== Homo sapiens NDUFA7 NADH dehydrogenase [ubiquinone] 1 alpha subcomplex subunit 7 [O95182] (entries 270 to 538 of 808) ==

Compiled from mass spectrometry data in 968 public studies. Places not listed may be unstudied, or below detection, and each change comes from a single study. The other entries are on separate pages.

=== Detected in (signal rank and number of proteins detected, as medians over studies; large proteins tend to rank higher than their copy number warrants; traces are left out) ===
• HEL92.1.7 cells  no. 2200 of 5800 (1 study)
• RC-K8 cells  no. 2600 of 7800 (1 study)
• T cells  no. 2000 of 4600 (4 studies, 1600 to 2900)
• MV4-11 cells  no. 2300 of 6300 (6 studies, 740 to 3500)
• SK-OV-3 cells  no. 1800 of 3900 (3 studies, 230 to 2400)
• mesangial cells  no. 2400 of 6800 (1 study)
• visceral adipose tissue  no. 1400 of 2300 (1 study)
• pancreatic duct-like organoids  no. 2100 of 5200 (2 studies, 2000 to 2200)
• peripheral blood AML blasts  no. 2200 of 5500 (1 study)
• blood platelets  no. 1800 of 3700 (2 studies, 1700 to 1800)
• A375 cells  no. 2300 of 6000 (11 studies, middle half 2100 to 2900)
• Ramos cells  no. 2400 of 6700 (2 studies, 2300 to 2500)
• MM.1S cells  no. 2400 of 6800 (5 studies, 2000 to 3800)
• A549 cells  no. 2400 of 6600 (22 studies, middle half 1500 to 2800)
• H1299 cells  no. 2600 of 7500 (2 studies, 1000 to 4100)
• cervical squamous cell carcinoma cells  no. 2400 of 6300 (1 study)
• HaCaT cells  no. 2300 of 6200 (4 studies, 1500 to 3100)
• endothelial colony forming cells  no. 2700 of 8300 (1 study)
• BT-549 cells  no. 2300 of 5900 (4 studies, 1900 to 2500)
• 451Lu cells  no. 1900 of 4000 (1 study)
• SK-N-SH cells  no. 1700 of 3300 (1 study)
• T24 cells  no. 2600 of 7700 (2 studies, 2200 to 3100)
• thymus  no. 1600 of 3100 (1 study)
• peripheral blood mononuclear cells  no. 2300 of 6100 (4 studies, 720 to 3000)
• mesenchymal stem cells  no. 2500 of 7200 (2 studies, 2200 to 2900)
• HEK293 cells  no. 2500 of 7000 (34 studies, middle half 1700 to 3100)
• granulosa cells  no. 1700 of 3400 (3 studies, 1500 to 3000)
• iPSC-derived neurons  no. 2500 of 6900 (5 studies, 1300 to 4800)
• K029A cells  no. 2400 of 6600 (1 study)
• U2OS cells  no. 2500 of 6700 (11 studies, middle half 1600 to 3800)
• cortical organoids  no. 2100 of 4900 (3 studies, 2100 to 2800)
• cultured cancer cells  no. 2800 of 8300 (1 study)
• SK-N-BE(2)-C cells  no. 2100 of 4700 (1 study)
• RD cells (Homo sapiens with Enterovirus A71)  no. 1500 of 2600 (1 study)
• liver metastasis  no. 2500 of 7000 (1 study)
• SK-N-BE(2) cells (Homo sapiens with Human alphaherpesvirus 3)  no. 2300 of 5600 (1 study)
• bone marrow mesenchymal stromal cells  no. 2300 of 5800 (1 study)
• PSN1 cells  no. 2900 of 8900 (1 study)
• JeKo-1 cells  no. 2300 of 5500 (1 study)
• ReN-derived astrocytes  no. 1500 of 2300 (1 study)
• SK-N-SH cells (Homo sapiens with Japanese encephalitis virus)  no. 1700 of 3200 (1 study)
• HCT116 cells  no. 2400 of 6000 (24 studies, middle half 2000 to 2800)
• MCF7 and T47D cells  no. 2600 of 7400 (1 study)
• colorectal tumor  no. 2400 of 6100 (3 studies, 1500 to 3500)
• prostate cancer cells  no. 2600 of 7100 (3 studies, 560 to 2700)
• MEL202 R625G-DEG cells  no. 2700 of 7900 (1 study)
• CD3+ T cells  no. 1700 of 3100 (1 study)
• osteosarcoma cells  no. 2600 of 7100 (1 study)
• pheochromocytoma cells  no. 1900 of 3600 (1 study)
• cardiac fibroblasts  no. 1900 of 3900 (1 study)
• QBI-293 cells  no. 2600 of 7000 (1 study)
• peripheral blood leukemia cells  no. 2300 of 5600 (3 studies, 2200 to 2700)
• SD-1 cells  no. 2300 of 5700 (1 study)
• Calu-3 cells  no. 2700 of 7400 (2 studies, 1300 to 4000)
• MEG-01 cells  no. 2600 of 7300 (2 studies, 2100 to 3200)
• patient-derived glioblastoma cells  no. 2000 of 4100 (1 study)
• glioblastoma cells  no. 2500 of 6800 (4 studies, 1200 to 4000)
• induced pluripotent stem cells  no. 2700 of 7700 (14 studies, middle half 2300 to 3300)
• SET-2 cells  no. 2400 of 5900 (1 study)
• KMS-34 cells  no. 2100 of 4700 (1 study)
• pancreatic cancer cells  no. 2500 of 6300 (3 studies, 1600 to 2800)
• umbilical cord blood  no. 1500 of 2200 (1 study)
• KG-1 cells  no. 2400 of 6000 (1 study)
• SH-SY5Y cells  no. 2700 of 7500 (12 studies, middle half 1700 to 3100)
• Huh7 cells (Homo sapiens with SARS coronavirus)  no. 2500 of 6500 (1 study)
• KG-1a cells  no. 2400 of 6000 (1 study)
• OMM2.3 cells  no. 1800 of 3300 (1 study)
• fibroblasts (Homo sapiens with Human betaherpesvirus 5)  no. 2600 of 6900 (1 study)
• bone marrow leukemic blasts  no. 1500 of 2200 (1 study)
• NB4 cells  no. 2200 of 4900 (2 studies, 2000 to 2400)
• D283 Med cells  no. 3100 of 9600 (1 study)
• Tig120 fibroblasts  no. 1900 of 3500 (1 study)
• stem cell-derived cerebral organoids  no. 2400 of 5600 (1 study)
• SNU-423 cells  no. 2600 of 6600 (1 study)
• HEL cells  no. 2400 of 5500 (1 study)
• Caco-2 cells (Homo sapiens with Severe acute respiratory syndrome coronavirus 2)  no. 2300 of 5200 (3 studies, 2100 to 3300)
• dermal fibroblasts  no. 2400 of 5700 (7 studies, 960 to 3700)
• BT-474 cells  no. 2700 of 7300 (2 studies, 2100 to 3400)
• CD34+ bone marrow cells  no. 2100 of 4100 (1 study)
• Ewing sarcoma xenograft tumors (Homo sapiens with Mus musculus)  no. 2400 of 5600 (1 study)
• cholangiocytes  no. 2800 of 7500 (1 study)
• fibroblasts  no. 2700 of 7000 (4 studies, 2100 to 3300)
• brainstem  no. 2000 of 4000 (1 study)
• HUVEC  no. 2600 of 6500 (5 studies, 1600 to 2900)
• pelvis  no. 2400 of 5400 (1 study)
• monocyte-derived mature dendritic cells  no. 2000 of 3900 (1 study)
• stratum corneum  no. 1900 of 3500 (1 study)
• vertebra  no. 2500 of 5700 (1 study)
• cultured breast cell line  no. 2700 of 6900 (1 study)
• SKOV3-IP1 cells  no. 2600 of 6300 (1 study)
• WM239A cells  no. 2800 of 7200 (1 study)
• hESC-derived organoids  no. 2800 of 7200 (1 study)
• cardiac microtissue  no. 1900 of 3300 (1 study)
• AC16 cells (Homo sapiens with Severe acute respiratory syndrome coronavirus 2)  no. 2200 of 4400 (1 study)
• meibomian gland carcinoma cells  no. 2000 of 3800 (1 study)
• acute myeloid leukemia cells  no. 2100 of 4300 (1 study)
• cancer cell lines  no. 2700 of 6900 (2 studies, 1200 to 4300)
• HepaRG cells  no. 1500 of 2200 (2 studies, 1400 to 1700)
• vertebra bone marrow  no. 2400 of 5400 (1 study)
• HFFF2 cells  no. 2700 of 6700 (1 study)
• myospheres  no. 1600 of 2500 (1 study)
• LNCaP cells  no. 2200 of 4300 (4 studies, 660 to 3500)
• blood neutrophils  no. 1800 of 2900 (2 studies, 1500 to 2100)
• OKF6/TERT1 cells  no. 2100 of 4100 (1 study)
• HFFF-TERT fibroblasts (Homo sapiens with human cytomegalovirus)  no. 2800 of 7300 (1 study)
• thrombus  no. 1600 of 2300 (1 study)
• skin-derived mast cells  no. 2100 of 4100 (1 study)
• SK-N-SH cells (Homo sapiens with Severe acute respiratory syndrome coronavirus 2)  no. 2300 of 4600 (1 study)
• conventional CD4+ T cells  no. 1800 of 3000 (1 study)
• HFF-1 cells  no. 2400 of 5400 (3 studies, 2200 to 3500)
• aortic valve  no. 2100 of 3800 (1 study)
• DKFZ-BT66 cells  no. 2500 of 5700 (1 study)
• embryoid bodies  no. 3300 of 9500 (1 study)
• mature monocyte-derived dendritic cells  no. 2100 of 3800 (1 study)
• HFFF-TERT fibroblasts (Homo sapiens with Human betaherpesvirus 5)  no. 3000 of 7800 (1 study)
• DLD-1 cells  no. 2700 of 6400 (4 studies, 2300 to 3500)
• testis  no. 2600 of 5700 (1 study)
• PLB-985 cells  no. 2600 of 5900 (1 study)
• nasal epithelium ALI culture  no. 2200 of 4300 (1 study)
• RCC4 cells  no. 2700 of 6300 (1 study)
• HepAD38 cells  no. 2300 of 4400 (1 study)
• HFE145 cells  no. 1700 of 2400 (1 study)
• PeTa cells  no. 2100 of 3700 (1 study)
• MCF-7 cells  no. 2700 of 6100 (20 studies, middle half 1900 to 3100)
• medulla oblongata  no. 1800 of 2900 (1 study)
• SeAx cells  no. 2000 of 3500 (1 study)
• OCI-Ly1 cells  no. 3000 of 7900 (1 study)
• synovial fibroblasts  no. 2200 of 4100 (2 studies, 1300 to 3100)
• brain organoids (Homo sapiens with Oropouche virus)  no. 2500 of 5200 (1 study)
• SU.86.86 cells  no. 3000 of 7900 (1 study)
• KGN cells  no. 2300 of 4600 (2 studies, 2000 to 2700)
• colorectal cancer organoids  no. 2700 of 6200 (3 studies, 2100 to 3300)
• SK-N-SH cells (Homo sapiens with West Nile virus)  no. 1900 of 3200 (1 study)
• OE33 cells  no. 2300 of 4600 (2 studies)
• THP-1 cells (Homo sapiens with Semliki Forest virus)  no. 2400 of 4900 (1 study)
• nasal epithelium ALI culture (Homo sapiens with Severe acute respiratory syndrome coronavirus 2)  no. 2300 of 4300 (1 study)
• KM12C cells  no. 2800 of 6800 (1 study)
• HMy2.C1R cells  no. 3000 of 7700 (1 study)
• HUVEC-CS cells  no. 2700 of 5900 (1 study)
• TT cells  no. 3100 of 8100 (1 study)
• A375R cells  no. 2600 of 5600 (1 study)
• NCI-H2030 cells  no. 2800 of 6200 (1 study)
• EOL-1 cells  no. 2700 of 5900 (1 study)
• Jurkat cells  no. 2800 of 6500 (13 studies, middle half 2100 to 3300)
• SEM cells  no. 3200 of 8100 (1 study)
• MDA-MB-231 cells  no. 2500 of 5100 (21 studies, middle half 2200 to 3100)
• regulatory T cells  no. 2000 of 3100 (1 study)
• skin fibroblasts  no. 2200 of 3800 (5 studies, 1500 to 3000)
• JJN-3 cells  no. 3200 of 8400 (1 study)
• bronchoalveolar lavage fluid  no. 2400 of 4600 (1 study)
• chronic lymphocytic leukemia cells  no. 2100 of 3600 (2 studies, 2000 to 2300)
• 22Rv1 cells  no. 2500 of 5000 (6 studies, 1700 to 3200)
• monocyte-derived mature dendritic cells (Homo sapiens with Human alphaherpesvirus 2)  no. 2200 of 3900 (1 study)
• KM12SM cells  no. 2900 of 6700 (1 study)
• T-ALL cells  no. 3100 of 7500 (1 study)
• SW480 and SW620 cells  no. 2100 of 3700 (1 study)
• T47D cells  no. 2700 of 5800 (2 studies, 2300 to 3100)
• MelJuSo cells  no. 2500 of 5000 (2 studies, 2400 to 2700)
• urothelial tumor cells  no. 2200 of 3700 (1 study)
• AGS cells  no. 2600 of 5300 (3 studies, 2200 to 3900)
• PC-3 cells  no. 3100 of 7500 (5 studies, 1200 to 4700)
• THP-1 cells (Homo sapiens with Mycobacterium marinum)  no. 2000 of 3100 (1 study)
• H9 embryonic stem cells  no. 2400 of 4600 (1 study)
• pluripotent stem cell-derived neurons  no. 2300 of 4100 (1 study)
• NLF cells  no. 2200 of 3600 (1 study)
• EA.hy926 cells  no. 3200 of 7900 (2 studies, 2500 to 3900)
• colon cancer cells  no. 2800 of 6100 (1 study)
• lung  no. 2600 of 5300 (4 studies, 1500 to 2800)
• WPMY-1 cells  no. 2000 of 3100 (1 study)
• MDA-MB-468 cells  no. 3400 of 8800 (2 studies, 3400 to 3500)
• HL-60 cells  no. 2800 of 5700 (3 studies, 1600 to 3200)
• brainstem organoids  no. 2000 of 3000 (1 study)
• BT-20 cells  no. 3300 of 8100 (1 study)
• embryonic stem cells  no. 3100 of 7100 (6 studies, 1300 to 3800)
• UT-7 cells  no. 2800 of 5900 (1 study)
• A549-hACE2 cells  no. 3000 of 6700 (1 study)
• thyroid gland  no. 2400 of 4100 (2 studies, 2100 to 2600)
• SK-MEL-239 cells  no. 2500 of 4700 (1 study)
• dermal microvascular endothelial cells  no. 3000 of 6700 (2 studies, 2500 to 3600)
• IMR-32 cells  no. 2100 of 3200 (1 study)
• brain microvascular endothelial cells  no. 2700 of 5300 (3 studies, 2200 to 2800)
• monocyte-derived mature dendritic cells (Homo sapiens with Human alphaherpesvirus 1)  no. 2300 of 3900 (1 study)
• DKFZ-BT40 cells  no. 2800 of 5600 (1 study)
• HSB-2 cells  no. 2200 of 3300 (1 study)
• HFFF2 cells (Homo sapiens with Human betaherpesvirus 5)  no. 3100 of 6800 (1 study)
• AC16 cells  no. 3000 of 6500 (2 studies, 2500 to 3600)
• iPS cells  no. 3200 of 7100 (2 studies, 2900 to 3400)
• OVCAR-8 cells  no. 2500 of 4400 (2 studies, 1600 to 3400)
• ChiPS4 cells  no. 2300 of 3900 (1 study)
• imBMEP-A cells  no. 2200 of 3500 (1 study)
• SNU-C5 cells (Homo sapiens with Escherichia coli)  no. 3600 of 9100 (1 study)
• T2 cells  no. 2600 of 4700 (1 study)
• neuroepithelial stem cells  no. 2200 of 3200 (1 study)
• MOLT-4 cells  no. 2800 of 5600 (2 studies, 2500 to 3100)
• U251 cells  no. 2800 of 5400 (3 studies, 2300 to 2900)
• HEK293 Flp-In cells  no. 3500 of 8400 (1 study)
• A549-hACE2 cells (Homo sapiens with Severe acute respiratory syndrome coronavirus 2)  no. 3100 of 6700 (1 study)
• HSC-6 cells  no. 2200 of 3200 (1 study)
• HFFF-TERT fibroblasts  no. 3200 of 6900 (2 studies, 2800 to 3500)
• RKO cells  no. 3000 of 6300 (4 studies, 1800 to 3300)
• GAMG cells  no. 3300 of 7400 (1 study)
• LPS141 cells  no. 3500 of 8200 (1 study)
• exocrine pancreas parenchyma  no. 2900 of 5900 (1 study)
• LX-2 cells  no. 3300 of 7300 (2 studies, 2100 to 4400)
• Purkinje cells  no. 2200 of 3400 (1 study)
• iPSC-derived neural cells  no. 3500 of 8300 (1 study)
• urothelial cells  no. 3300 of 7500 (1 study)
• THP-1 macrophages  no. 2900 of 5500 (6 studies, 1100 to 3800)
• SK-BR-3 cells  no. 2900 of 5700 (2 studies, 2600 to 3300)
• SW1990 cells  no. 3300 of 7000 (1 study)
• paraganglioma  no. 2300 of 3500 (1 study)
• K562 cells  no. 3200 of 6900 (13 studies, middle half 2700 to 3800)
• A549-ACE2 cells (Homo sapiens with Severe acute respiratory syndrome coronavirus 2)  no. 2900 of 5700 (3 studies, 2800 to 3700)
• spleen  no. 2200 of 3200 (1 study)
• SKM-1 cells  no. 3000 of 6000 (1 study)
• U1 cells (Homo sapiens with Human immunodeficiency virus 1)  no. 3100 of 6400 (1 study)
• A549-ACE2 cells (Homo sapiens with Severe acute respiratory syndrome-related coronavirus)  no. 3000 of 5700 (1 study)
• ME-1 cells  no. 3000 of 5800 (1 study)
• RD cells  no. 3500 of 7700 (2 studies, 3300 to 3600)
• differentiated neurons  no. 2200 of 3200 (1 study)
• HFFF-TERT fibroblasts (Homo sapiens with Vaccinia virus)  no. 3300 of 6900 (2 studies, 3000 to 3600)
• HMC3 cells  no. 3500 of 8100 (2 studies, 3000 to 4100)
• endothelial cells  no. 2600 of 4300 (1 study)
• diffuse intrinsic pontine glioma cells  no. 2300 of 3300 (1 study)
• tonsil  no. 2400 of 3600 (2 studies, 1300 to 3400)
• urothelial cells (Homo sapiens with BK polyomavirus)  no. 3500 of 7500 (1 study)
• mature monocyte-derived dendritic cells (Homo sapiens with human herpesvirus 2)  no. 2500 of 3800 (1 study)
• urinary bladder  no. 2700 of 4600 (1 study)
• SK-MEL-2 cells  no. 3200 of 6600 (1 study)
• MUTZ-3 cells  no. 2600 of 4200 (1 study)
• A2780 cells  no. 3100 of 6100 (4 studies, 1500 to 3400)
• KM12 cells  no. 3000 of 5500 (2 studies, 2400 to 3500)
• lung microvascular endothelial cells  no. 2700 of 4600 (1 study)
• THP-1 macrophages (Homo sapiens with Vaccinia virus)  no. 3400 of 7200 (1 study)
• HSMM-C3 cells  no. 2600 of 4100 (1 study)
• skin  no. 2800 of 4700 (3 studies, 1400 to 3500)
• oral squamous cell carcinoma  no. 2700 of 4600 (1 study)
• HT-1080 cells  no. 3700 of 8200 (3 studies, 1400 to 5000)
• A431/CCKBR cells  no. 2400 of 3500 (1 study)
• kidney tubular epithelial cells  no. 3900 of 9200 (1 study)
• T-REx-293 cells  no. 3400 of 7100 (2 studies, 3300 to 3600)
• OV81.2 cells  no. 3500 of 7200 (1 study)
• lung tumor  no. 2400 of 3400 (1 study)
• NCI-H929 cells  no. 3800 of 8500 (1 study)
• colorectal adenoma  no. 3200 of 6300 (2 studies, 2800 to 3700)
• iPSC-derived midbrain progenitor cells  no. 3400 of 6700 (1 study)
• bronchial epithelial cells (Homo sapiens with Severe acute respiratory syndrome-related coronavirus)  no. 3000 of 5400 (1 study)
• SNU-387 cells  no. 3300 of 6300 (2 studies, 3100 to 3400)
• H4 cells  no. 3000 of 5100 (1 study)
• ARPE-19 cells  no. 3400 of 6600 (2 studies, 3300 to 3400)
• A549 cells (Homo sapiens with Human adenovirus C serotype 5)  no. 3100 of 5600 (1 study)
• bronchial epithelial cells (Homo sapiens with Severe acute respiratory syndrome coronavirus 2)  no. 3000 of 5400 (1 study)
• SK-HEP-1 cells  no. 2500 of 3600 (1 study)
• SNU-C5 cells  no. 3700 of 8000 (1 study)
• bronchial epithelial cells  no. 2800 of 4600 (2 studies, 2300 to 3400)
• retinal pigment epithelium  no. 3500 of 7100 (1 study)
• renal proximal tubular epithelial cells  no. 3600 of 7500 (1 study)
• LS174T cells  no. 2900 of 4700 (2 studies, 2400 to 3400)
• RH36 cells  no. 2800 of 4300 (1 study)
• CD8+ CAR-T cells  no. 3400 of 6400 (1 study)
• Calu-3 cells (Homo sapiens with Severe acute respiratory syndrome coronavirus 2)  no. 3700 of 7400 (3 studies, 1600 to 4000)
• Hs 578T cells  no. 3200 of 5600 (2 studies, 2800 to 3600)
• LUHMES cells  no. 2900 of 4700 (2 studies, 2100 to 3700)
• MIA PaCa-2 cells  no. 3500 of 6900 (4 studies, 2700 to 5400)
• H441 cells  no. 3700 of 7700 (2 studies, 3400 to 4100)
• RS4;11 cells  no. 3200 of 5800 (1 study)
• melanoma  no. 3300 of 6100 (2 studies, 3200 to 3400)
• ovarian carcinoma  no. 2800 of 4400 (1 study)
• breast  no. 3500 of 6600 (2 studies, 2500 to 4400)